== PS 18:0_20:5 ==

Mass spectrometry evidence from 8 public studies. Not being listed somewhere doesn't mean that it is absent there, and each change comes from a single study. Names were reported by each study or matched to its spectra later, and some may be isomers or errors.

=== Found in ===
liver (Mus musculus) — 3 studies
skeletal muscle (Danio rerio) — 1 study
RCC4 cells (Homo sapiens) — 1 study
C2C12 cells (Mus musculus) — 1 study
adrenal gland (Mus musculus) — 1 study
brown adipose tissue (Mus musculus) — 1 study
eye (Mus musculus) — 1 study
kidney (Mus musculus) — 1 study
small intestine (Mus musculus) — 1 study
white adipose tissue (Mus musculus) — 1 study
lung airways (Mus musculus) — 1 study
adipose tissue (Mus musculus) — 1 study
brain (Mus musculus) — 1 study

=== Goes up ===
adipose tissue of wild-caught male Mozambique tilapia from Loskop Dam; pansteatitis vs healthy, in males: 3.1× (n=9)
brown adipose tissue of 8-10 week old male C57BL/6J mice; Fads2 knockout vs wild type: 1.9× (n=3)
eye of 8-10 week old male C57BL/6J mice; Fads2 knockout vs wild type: 2.3× (n=3)
kidney of 8-10 week old male C57BL/6J mice; Fads2 knockout vs wild type: 2.6× (n=3)
liver of 8-10 week old male C57BL/6J mice; Fads2 knockout vs wild type: 1.9× (n=3)